Title: Nrg (Neuroglian) in Drosophila melanogaster

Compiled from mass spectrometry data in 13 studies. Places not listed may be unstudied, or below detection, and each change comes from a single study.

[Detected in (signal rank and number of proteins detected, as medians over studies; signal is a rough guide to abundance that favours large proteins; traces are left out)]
• female reproductive tract [rank 85 of 1700 (1 study)]
• trachea [rank 60 of 700 (1 study)]
• head [rank 400 of 5300 (3 studies, 160 to 680)]
• flight muscle [rank 330 of 2200 (1 study)]
• male accessory gland [rank 340 of 1500 (1 study)]
• prepupa [rank 880 of 6900 (1 study)]
• larva [rank 840 of 5100 (2 studies, 770 to 900)]
• whole body [rank 690 of 3100 (3 studies, 530 to 800)]
• testis [rank 960 of 5700 (1 study)]

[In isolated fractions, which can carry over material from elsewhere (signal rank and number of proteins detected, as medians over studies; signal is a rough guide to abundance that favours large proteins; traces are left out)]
• brain, mitochondria [rank 120 of 2000 (1 study)]

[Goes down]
• POLγ exonuclease-deficient mtDNA mutator vs tamas wild-type control — fat body of third instar Drosophila melanogaster larvae — 1.7-fold (n=4)

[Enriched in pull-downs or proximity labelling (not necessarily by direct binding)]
• cytosolic V5-TurboID vs lacZ without TurboID — NeutrAvidin pull-downs of biotinylated proteins from fat body of Drosophila melanogaster larvae 6 h after wing imaginal disc ablation — quantified only in cytosolic V5-TurboID (n=3)